## Small ribosomal subunit protein eS27-like (RPS27L) in Bos taurus

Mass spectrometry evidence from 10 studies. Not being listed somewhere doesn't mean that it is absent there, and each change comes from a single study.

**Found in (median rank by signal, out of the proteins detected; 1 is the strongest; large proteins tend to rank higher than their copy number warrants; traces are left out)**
* cumulus cells — no. 200 of 2100 (1 study)
* submandibular gland — no. 400 of 3100 (1 study)
* granulosa cells — no. 470 of 4100 (1 study)
* endometrial epithelial cells — no. 420 of 1700 (1 study)
* anterior pituitary — no. 780 of 3800 (1 study)
* kidney — no. 3600 of 5200 (1 study)

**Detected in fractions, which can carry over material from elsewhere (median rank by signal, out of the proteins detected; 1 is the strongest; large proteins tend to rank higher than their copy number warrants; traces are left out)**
* uterine fluid, extracellular vesicles — no. 200 of 1600 (2 studies, 180 to 220)
* ovarian cortex, decellularized extracellular matrix — no. 250 of 1900 (1 study)
* endometrium, decellularized extracellular matrix — no. 260 of 1900 (1 study)
* oviduct, decellularized extracellular matrix — no. 300 of 2500 (1 study)
* ovarian medulla, decellularized extracellular matrix — no. 310 of 2200 (1 study)

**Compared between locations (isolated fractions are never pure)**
* outer cortex region 1 vs outer cortex region 2 [insoluble fraction of lens cortex fiber cells from bovine lenses]: 2.3× higher (n=4)